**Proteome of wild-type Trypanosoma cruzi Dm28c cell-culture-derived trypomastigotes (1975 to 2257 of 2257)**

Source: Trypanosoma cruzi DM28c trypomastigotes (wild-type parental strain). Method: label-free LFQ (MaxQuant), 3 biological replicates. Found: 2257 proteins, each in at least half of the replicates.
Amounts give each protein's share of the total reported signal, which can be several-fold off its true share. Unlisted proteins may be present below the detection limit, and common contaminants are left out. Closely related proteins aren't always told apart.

DREV methyltransferase (C4B63_42g81): 35 ppm; cysteine peptidase, Clan CA, family C51 (C4B63_9g335): 35 ppm; conserved hypothetical protein (C4B63_80g16): 35 ppm; poly(A) export protein (C4B63_69g153): 35 ppm; conserved hypothetical protein (C4B63_24g281): 35 ppm; conserved hypothetical protein (C4B63_47g44): 35 ppm; unspecified product (BCY84_21233): 35 ppm; unspecified product (BCY84_08325): 35 ppm; unspecified product (BCY84_18415): 34 ppm; 3-Beta-hydroxysteroid-delta(8), delta(7)-isomerase (BCY84_04929): 34 ppm; amino acid permease/transporter (C4B63_70g116): 34 ppm; conserved hypothetical protein (C4B63_35g373): 34 ppm; mucin-like glycoprotein (BCY84_05077): 34 ppm; Associated kinase of Tb14-3-3 (C4B63_4g70): 34 ppm; Ankyrin-3 (C4B63_18g132): 34 ppm.
ABC transporter (BCY84_03214): 34 ppm; conserved hypothetical protein (C4B63_20g311): 34 ppm; conserved hypothetical protein (C4B63_54g50): 34 ppm; Regulator of Vps4 activity in the MVB pathway (C4B63_47g41): 34 ppm; unspecified product (BCY84_08313): 34 ppm; iron-sulfur cluster assembly protein (C4B63_13g1708c): 34 ppm; unspecified product (BCY84_13444): 34 ppm; conserved hypothetical protein (C4B63_14g113): 34 ppm; translation-associated element 2 (C4B63_138g26): 34 ppm; conserved hypothetical protein (C4B63_7g376): 33 ppm; PA domain containing protein (C4B63_70g78): 33 ppm; ABC transporter (C4B63_10g297): 33 ppm; conserved hypothetical protein (C4B63_23g226): 33 ppm; thymine-7-hydroxylase (C4B63_10g494): 33 ppm; peroxin-2 (C4B63_11g478): 33 ppm.
Mucin-associated surface protein (MASP) (C4B63_150g11): 33 ppm; PTP1-interacting protein, 39 kDa (C4B63_26g269): 33 ppm; Cilia- and flagella-associated protein 206 (C4B63_61g134): 33 ppm; conserved hypothetical protein (C4B63_49g928c): 33 ppm; kinesin (BCY84_18553): 33 ppm; glycosyltransferase family 28 protein (C4B63_42g191): 33 ppm; cytidine deaminase-like protein (C4B63_61g21): 33 ppm; Vacuolar protein 8 (C4B63_4g128): 33 ppm; C-5 sterol desaturase (C4B63_44g209): 33 ppm; ankyrin, (C4B63_56g58): 33 ppm; TPR-repeat protein(fragment) (C4B63_90g55): 32 ppm; mucin TcMUCII (C4B63_15g31): 32 ppm; unspecified product (BCY84_10924): 32 ppm; ubiquitin fusion degradation protein 2 (C4B63_42g75): 32 ppm; g16845.t1Putative retrotransposon hot spot (RHS) protein (g16845.t1Putativeretrotransposonhotspot(): 32 ppm.
trans-sialidase, Group VI (C4B63_37g206): 32 ppm; metallo- peptidase, Clan MG, Family M24 (C4B63_4g466): 31 ppm; conserved hypothetical protein (C4B63_1g72): 31 ppm; conserved hypothetical protein (C4B63_23g269): 31 ppm; CDP-DAG synthase (C4B63_62g86): 31 ppm; conserved hypothetical protein (C4B63_28g75): 31 ppm; microtubule associated protein xmap215 (C4B63_18g50): 31 ppm; unspecified product (BCY84_09124): 31 ppm; mucin-associated surface protein (BCY84_04372): 31 ppm; Mucin-associated surface protein (MASP) (C4B63_1g495): 30 ppm; conserved hypothetical protein (C4B63_24g170): 30 ppm; kinesin (C4B63_75g69): 30 ppm; inosine-guanine nucleoside hydrolase (C4B63_25g288): 30 ppm; dynein heavy chain (C4B63_7g374): 30 ppm; trans-sialidase (BCY84_05640): 30 ppm.
Uncharacterized protein C4orf22 homolog (C4B63_442g10): 30 ppm; conserved hypothetical protein (C4B63_43g157): 30 ppm; unspecified product (BCY84_14575): 30 ppm; retrotransposon hot spot (RHS) protein (BCY84_06106): 30 ppm; U5 small nuclear ribonucleoprotein component (C4B63_9g523): 30 ppm; conserved hypothetical protein (C4B63_27g1015c): 30 ppm; Probable ATP-dependent RNA helicase DHX35 (C4B63_4g477): 30 ppm; mucin-associated surface protein (BCY84_08602): 30 ppm; conserved hypothetical protein (C4B63_2g816): 29 ppm; unspecified product (BCY84_14188): 29 ppm; 5-oxoprolinase (BCY84_18805): 29 ppm; nuclear receptor binding factor (C4B63_91g39): 29 ppm; conserved hypothetical protein (C4B63_168g14): 29 ppm; sec1-like protein (C4B63_13g119): 29 ppm; replication factor C, subunit 2 (BCY84_01078): 29 ppm.
mucin TcMUCII (BCY84_13807): 29 ppm; conserved hypothetical protein (C4B63_10g462): 28 ppm; trans-sialidase, Group V (C4B63_134g59): 28 ppm; PSP1 C-terminal conserved region (C4B63_14g193): 28 ppm; conserved hypothetical protein (C4B63_12g22): 28 ppm; mucin TcMUCII (C4B63_26g21): 28 ppm; conserved hypothetical protein (C4B63_19g184): 28 ppm; Cysteine and histidine-rich domain-containing protein 1 (C4B63_93g75): 28 ppm; kinesin (C4B63_23g187): 28 ppm; conserved hypothetical protein (C4B63_2g362): 27 ppm; Putative sulfate transporter YvdB (C4B63_16g161): 27 ppm; protein kinase (C4B63_397g13): 27 ppm; unspecified product (BCY84_15141): 27 ppm; glutamine dependent carbamoyl-phosphate synthase (C4B63_31g226): 27 ppm; conserved hypothetical protein (C4B63_63g44): 27 ppm.
Metal-binding domain-containing protein (BCY84_01735): 27 ppm; trans-sialidase, Group II (C4B63_568g1): 27 ppm; glycosyl hydrolase (C4B63_40g114): 27 ppm; Mucin-associated surface protein (MASP) (C4B63_8g75): 27 ppm; dispersed gene family protein 1 (DGF-1) (C4B63_203g15): 27 ppm; unspecified product (BCY84_15377): 26 ppm; E3 ubiquitin-protein ligase listerin (C4B63_28g57): 26 ppm; conserved hypothetical protein (C4B63_8g516): 26 ppm; Conserved oligomeric Golgi complex subunit 3 (C4B63_48g121): 26 ppm; trans-sialidase, Group VIII (C4B63_159g15): 26 ppm; Cilia- and flagella-associated protein 58 (C4B63_40g188): 26 ppm; conserved hypothetical protein (C4B63_6g2282c): 25 ppm; Probable N6-adenine methyltransferase (C4B63_61g105): 25 ppm; protein kinase (C4B63_51g173): 25 ppm; Reticulocyte-binding protein 2 homolog a (C4B63_40g32): 25 ppm.
MORN repeat-containing protein 3 (C4B63_4g87): 25 ppm; unspecified product (BCY84_16458): 25 ppm; phosphoglycerate kinase (C4B63_2g568): 25 ppm; conserved hypothetical protein (C4B63_34g317): 25 ppm; trans-sialidase, Group V (C4B63_56g144): 25 ppm; conserved hypothetical protein (C4B63_55g322c): 25 ppm; mucin-associated surface protein (BCY84_18041): 25 ppm; E3 UFM1-protein ligase 1 homolog (C4B63_63g28): 25 ppm; Ubiquitin-like modifier-activating enzyme ATG7 (C4B63_84g61): 25 ppm; unspecified product (BCY84_07798): 24 ppm; vesicular transport-associated repeat protein (BCY84_18244): 24 ppm; phosphomevalonate kinase protein (BCY84_02095): 24 ppm; ADP-ribosylation factor-like protein (C4B63_13g220): 24 ppm; ERAD-associated E3 ubiquitin-protein ligase HRD1 (C4B63_26g209): 24 ppm; dolicholphosphate-mannose synthase (C4B63_13g139): 24 ppm.
conserved hypothetical protein (C4B63_13g142): 24 ppm; conserved hypothetical protein (C4B63_7g249): 24 ppm; Spindle assembly abnormal 4 (C4B63_46g19): 24 ppm; ATP-dependent RNA helicase (C4B63_7g282): 23 ppm; conserved hypothetical protein (C4B63_11g41): 23 ppm; chaperone DNAJ protein (C4B63_38g69): 23 ppm; Mucin-associated surface protein (MASP) (C4B63_29g280): 23 ppm; trans-sialidase, Group V (C4B63_35g148): 23 ppm; unspecified product (BCY84_05375): 23 ppm; acyl-CoA thioesterase (C4B63_12g247): 23 ppm; Mucin-associated surface protein (MASP) (C4B63_32g186): 23 ppm; trans-sialidase, Group V (C4B63_174g27): 23 ppm; mucin TcMUCII (C4B63_66g59): 23 ppm; phosphatidic acid phosphatase protein (C4B63_4g334): 23 ppm; g6286.t1Mucin-associated surface protein (MASP) (BCY84_17057): 23 ppm.
conserved hypothetical protein (C4B63_91g43): 22 ppm; Mucin-associated surface protein (MASP) (C4B63_26g51): 22 ppm; acetyl-CoA carboxylase (C4B63_127g51): 22 ppm; splicing factor 3B subunit 1 (C4B63_137g6): 22 ppm; trans-sialidase (BCY84_13295): 22 ppm; haloacid dehalogenase hydrolase (C4B63_30g112): 22 ppm; conserved hypothetical protein (C4B63_9g2226c): 22 ppm; ADG1-like protein (C4B63_31g447c): 22 ppm; phosphoglycerate mutase (C4B63_2g391): 22 ppm; universal minicircle sequence binding protein 1 (C4B63_48g736c): 22 ppm; conserved hypothetical protein (C4B63_9g383): 22 ppm; conserved hypothetical protein (C4B63_6g506): 22 ppm; conserved hypothetical protein (C4B63_21g86): 22 ppm; Leucine Rich Repeat protein (C4B63_11g484): 21 ppm; U6 snRNA-associated Sm-like protein LSm5p (C4B63_18g1093c): 21 ppm.
transcription initiation protein (C4B63_184g12): 21 ppm; tyrosine specific protein phosphatase(fragment) (C4B63_81g45): 21 ppm; conserved hypothetical protein (C4B63_369g3): 21 ppm; mucin-associated surface protein (BCY84_04660): 21 ppm; Mucin-associated surface protein (MASP) (C4B63_39g146): 21 ppm; Mucin-associated surface protein (MASP) (C4B63_111g11): 21 ppm; Metallocarboxypeptidase 1 (C4B63_11g45): 21 ppm; trans-sialidase, Group II (C4B63_155g17): 20 ppm; unspecified product (BCY84_22383): 20 ppm; conserved hypothetical protein (C4B63_42g173): 20 ppm; ras-related protein Rab21 (C4B63_4g175): 20 ppm; Cilia- and flagella-associated protein 58 (C4B63_34g113): 20 ppm; mucin TcMUCII (BCY84_01808): 20 ppm; Mucin-associated surface protein (MASP) (C4B63_15g352): 20 ppm; leucine carboxyl methyltransferase (C4B63_13g166): 20 ppm.
NUDIX hydrolase 3 (C4B63_39g304): 20 ppm; WD repeat-containing protein DWA2 (C4B63_83g69): 20 ppm; g12147.t1Tubulin alpha chain_ToEvaluate (g12147.t1Tubulinalphachain_ToEvaluate): 20 ppm; conserved hypothetical protein (C4B63_2g297): 20 ppm; conserved hypothetical protein (C4B63_61g65): 20 ppm; ABC transporter (C4B63_46g41): 19 ppm; mucin TcMUCII (C4B63_37g133): 19 ppm; COPII coat assembly protein sec16 (C4B63_10g140): 19 ppm; conserved hypothetical protein (C4B63_8g564): 19 ppm; trans-sialidase, Group V (C4B63_31g233): 19 ppm; conserved hypothetical protein (C4B63_9g1585c): 19 ppm; zinc-finger containi (C4B63_34g364): 18 ppm; unspecified product (BCY84_05151): 18 ppm; conserved hypothetical protein (C4B63_2g529): 18 ppm; syntaxin (C4B63_2g824): 18 ppm.
Surp module (C4B63_12g297): 18 ppm; putative (g4695.t1Trans-sialidase): 18 ppm; conserved hypothetical protein (C4B63_19g259): 18 ppm; g17043.t1Putative Golgi SNAP receptor complex member 1 (g17043.t1PutativeGolgiSNAPreceptorcomple): 18 ppm; protein tyrosine phosphatase-like protein (C4B63_60g132): 18 ppm; unspecified product (BCY84_18920): 18 ppm; conserved hypothetical protein (C4B63_235g18): 18 ppm; mucin-associated surface protein (BCY84_01887): 18 ppm; trans-sialidase, Group V (C4B63_106g50): 18 ppm; Maestro heat-like repeat-containing protein family member 1 (C4B63_127g32): 17 ppm; conserved hypothetical protein (C4B63_44g170): 17 ppm; oligomeric golgi complex component 8 (C4B63_133g38): 17 ppm; unspecified product (BCY84_06760): 17 ppm; RNA-binding protein (C4B63_10g483): 17 ppm; Mucin-associated surface protein (MASP) (C4B63_3g999): 17 ppm.
unspecified product (BCY84_16651): 17 ppm; conserved hypothetical protein (C4B63_14g243): 17 ppm; signal peptidase type I (C4B63_31g105): 17 ppm; actin-like protein (C4B63_40g31): 17 ppm; mucin-associated surface protein (BCY84_08509): 17 ppm; protein phosphatase (C4B63_11g20): 17 ppm; unspecified product (BCY84_18649): 17 ppm; retrotransposon hot spot protein (RHS) (C4B63_108g28): 17 ppm; mucin-associated surface protein (BCY84_22464): 17 ppm; conserved hypothetical protein (C4B63_63g27): 17 ppm; Mucin-associated surface protein (MASP) (C4B63_22g123): 17 ppm; PH domain-containing protein DDB G0267786 (C4B63_26g213): 17 ppm; trans-sialidase (BCY84_14483): 17 ppm; Mucin-associated surface protein (MASP) (C4B63_1g221): 16 ppm; FAS-associated factor 2-B (C4B63_75g54): 16 ppm.
cyclic nucleotide-binding domain containing protein (C4B63_2g528): 16 ppm; amino acid permease 24 (C4B63_43g122): 16 ppm; Mucin-associated surface protein (MASP) (C4B63_66g56): 16 ppm; mucin-associated surface protein (BCY84_02838): 16 ppm; conserved hypothetical protein (C4B63_21g247): 16 ppm; mitochondrial intermediate (BCY84_11183): 16 ppm; conserved hypothetical protein (C4B63_25g308): 16 ppm; mucin TcMUCII (C4B63_59g105): 15 ppm; cleavage and polyadenylation specificity factor-like protein (C4B63_186g7): 15 ppm; kinesin (C4B63_12g205): 15 ppm; retrotransposon hot spot (RHS) protein (C4B63_165g18): 15 ppm; protein kinase (C4B63_7g112): 15 ppm; trans-sialidase, Group II (C4B63_49g193): 15 ppm; mucin-associated surface protein (BCY84_08855): 15 ppm; dynein heavy chain (C4B63_175g20): 15 ppm.
conserved hypothetical protein (C4B63_56g44): 15 ppm; conserved hypothetical protein (C4B63_421g18): 14 ppm; mucin TcMUCII (C4B63_71g114): 14 ppm; membrane-bound acid phosphatase 2 (C4B63_57g65): 14 ppm; ubiquitin hydrolase (C4B63_42g232): 14 ppm; unspecified product (BCY84_21672): 14 ppm; mitochondrial DNA polymerase I protein C (BCY84_20268): 14 ppm; unspecified product (BCY84_15224): 14 ppm; calmodulin (C4B63_58g66): 14 ppm; chaperone DNAJ protein (C4B63_2g795): 14 ppm; Phosphatidylinositol 4-phosphate 5-kinase 6 (C4B63_10g293): 14 ppm; trans-sialidase (BCY84_07106): 13 ppm; Nucleoporin NUP152 (C4B63_189g12): 13 ppm; conserved hypothetical protein (C4B63_9g226): 13 ppm; trans-sialidase, Group VI (C4B63_12g268): 13 ppm.
Mucin-associated surface protein (MASP) (C4B63_86g61): 13 ppm; g3198.t1Uncharacterized protein_posiblePseudogene (g3198.t1Uncharacterizedprotein_posiblePs): 13 ppm; unspecified product (BCY84_17352): 13 ppm; DNA topoisomerase IB, large subunit (C4B63_7g307): 13 ppm; unspecified product (BCY84_18279): 13 ppm; actin-related protein 2/3 complex subunit 1 (C4B63_4g217): 13 ppm; Serine/threonine protein phosphatase 2A regulatory subunit Bbeta (C4B63_2g767): 12 ppm; conserved hypothetical protein (C4B63_112g42): 12 ppm; Mucin-associated surface protein (MASP) (C4B63_3g681): 12 ppm; mucin-associated surface protein (BCY84_17092): 12 ppm; mucin-associated surface protein (BCY84_22786): 12 ppm; mucin TcMUCII (C4B63_146g43): 11 ppm; ribosomal RNA processing protein 6 (C4B63_7g263): 11 ppm; trans-sialidase, Group V (C4B63_60g82): 11 ppm; Mucin-associated surface protein (MASP) (C4B63_33g100): 10 ppm.
trans-sialidase, Group VIII (C4B63_124g40): 10 ppm; conserved hypothetical protein (C4B63_2g244): 10 ppm; unspecified product (BCY84_11776): 9.5 ppm; neutral sphingomyelinase activation associated factor-like protein (C4B63_16g176): 9.4 ppm; unspecified product (BCY84_16183): 9.4 ppm; Cilia- and flagella-associated protein 65 (C4B63_57g109): 9.3 ppm; Mucin-associated surface protein (MASP) (C4B63_9g108): 9.2 ppm; trans-sialidase, Group II (C4B63_37g381): 9 ppm; Archaic translocase of outer membrane 12 kDa subunit (C4B63_21g239c): 8.8 ppm; Mucin-associated surface protein (MASP) (C4B63_1g239): 8.5 ppm; unspecified product (BCY84_21673): 8.5 ppm; Lateral signaling target protein 2 homolog (C4B63_396g13): 8.3 ppm; helicase (BCY84_13943): 8.1 ppm; conserved hypothetical protein (C4B63_13g335): 7.9 ppm; inosine-adenosine-guanosine-nucleosidehydrolase (C4B63_23g234): 7.5 ppm.
Mucin-associated surface protein (MASP) (C4B63_27g301): 7.1 ppm; g2409.t1Cas9: 6.8 ppm; FUN14 family (C4B63_18g1130c): 5.9 ppm; conserved hypothetical protein (C4B63_4g533): 5.9 ppm; acyl-CoA binding protein (C4B63_122g18): 5.8 ppm; Mucin-associated surface protein (MASP) (C4B63_96g98): 5.6 ppm; Mucin-associated surface protein (MASP) (C4B63_100g90): 4.5 ppm; Charged multivesicular body protein 3 (C4B63_40g21): 4 ppm; ubiquitin-protein ligase-like (BCY84_12670): 4 ppm; serine/threonine protein kinase (C4B63_13g108): 3.7 ppm; conserved hypothetical protein (C4B63_70g114): 2.1 ppm; plectin (C4B63_79g46): 1.8 ppm; nucleolar GTP-binding protein 1(fragment) (C4B63_2g352): 1.6 ppm.